**Rab9a (Ras-related protein Rab-9A), Rattus norvegicus**

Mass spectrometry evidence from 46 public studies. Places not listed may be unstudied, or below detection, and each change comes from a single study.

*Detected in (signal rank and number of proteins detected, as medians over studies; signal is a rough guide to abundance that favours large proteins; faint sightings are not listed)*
  bone marrow mesenchymal stromal cells [#1200 of 7300 (1 study)]
  lung [#1500 of 5100 (3 studies, 820 to 2900)]
  heart primordium [#1800 of 7200 (1 study)]
  NR8383 cells [#1800 of 6000 (1 study)]
  primitive heart tube [#1900 of 7100 (1 study)]
  kidney [#1500 of 4000 (4 studies, 1400 to 2200)]
  INS-1E cells [#1900 of 6300 (2 studies, 1600 to 2300)]
  lateral septum [#1600 of 3800 (1 study)]
  atrial cardiomyocytes [#1700 of 4400 (1 study)]
  kidney tubules [#2100 of 5900 (1 study)]
  INS-1 832/13 cells [#1500 of 3200 (1 study)]
  liver [#1600 of 3500 (10 studies, middle half 1500 to 2000)]
  brain [#1800 of 3900 (1 study)]
  spleen [#1500 of 2600 (1 study)]
  INS-1 cells [#2200 of 5000 (1 study)]
  astrocytes [#1900 of 3700 (1 study)]
  glomerulus [#2500 of 6200 (1 study)]
  cultured neuronal cells [#2700 of 6300 (1 study)]
  oligodendrocyte precursor cells [#2100 of 3400 (1 study)]
  heart left ventricle [#2200 of 3300 (1 study)]
  cardiomyocytes [#2700 of 4700 (2 studies, 2300 to 3000)]
  cortical neurons [#2800 of 4700 (1 study)]
  neurointermediate lobe of pituitary [#3600 of 7400 (2 studies, 2900 to 4400)]
  testis [#2800 of 4200 (2 studies, 2000 to 3600)]
  left ventricle [#3100 of 5400 (1 study)]
  right ventricle [#3100 of 5300 (1 study)]
  cerebellum molecular layer [#3100 of 5100 (1 study)]
  hippocampus [#4000 of 8500 (2 studies, 3600 to 4400)]
  right atrium [#3400 of 5700 (1 study)]
  left atrium [#3400 of 5600 (1 study)]
  spinal cord [#3400 of 5500 (4 studies, 2100 to 4000)]
  cerebellar white matter [#3200 of 4900 (1 study)]
  trigeminal ganglion [#3300 of 4800 (1 study)]
  frontal cortex [#4300 of 6700 (1 study)]

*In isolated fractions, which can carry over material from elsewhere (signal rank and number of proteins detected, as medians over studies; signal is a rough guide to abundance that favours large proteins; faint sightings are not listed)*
  L6 myoblasts, membranes [#830 of 6200 (1 study)]
  brain, synaptic vesicles [#640 of 3200 (1 study)]
  INS-1E cells, membranes [#1500 of 9300 (1 study)]
  liver, microsomes [#1200 of 5400 (1 study)]
  INS-1E cells, nucleus [#2200 of 9300 (1 study)]

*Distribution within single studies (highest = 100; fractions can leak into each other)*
  liver 100, kidney 64, lung 44, spleen 43, down to heart 21
  kidney 100, lung 58, testis 45
  fractions of INS-1E cells: membranes 100, nucleus 63, whole 59, cytoplasm 36

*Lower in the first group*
  membrane-enriched fraction of rat L6 myoblast cell line differentiated into myotubes | 3 days of differentiation vs undifferentiated myoblasts | 1.3× (n=3)
  membrane-enriched fraction of rat L6 myoblast cell line differentiated into myotubes | 7-day myotubes vs undifferentiated myoblasts | 1.6× (n=3)

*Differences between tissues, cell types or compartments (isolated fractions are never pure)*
  Rattus norvegicus brain | synaptic vesicle fraction vs synaptosome fraction | 4.5× higher (n=3)
  Rattus norvegicus INS-1E cells | cytoplasm vs total lysate | 2.6× lower (n=3)
  Rattus norvegicus | liver vs brain | 3.4× higher (n=8, technical repeats)
  Rattus norvegicus | lung vs kidney | 1.8× lower (n=4)
  Rattus norvegicus | testis vs liver, both fresh frozen | 3.1× lower (n=4)
  Rattus norvegicus | testis vs kidney | 2.2× lower (n=4)